Glutathione S-transferase theta 2 (GSTT2) in Bos taurus

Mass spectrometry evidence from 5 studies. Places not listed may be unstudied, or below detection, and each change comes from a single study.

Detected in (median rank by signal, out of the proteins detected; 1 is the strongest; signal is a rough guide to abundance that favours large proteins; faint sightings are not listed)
sperm — #550 of 2000 (2 studies, 460 to 630)
kidney — #950 of 5200 (1 study)
arcuate nucleus — #1300 of 4300 (1 study)
rumen epithelium — #1200 of 3000 (1 study)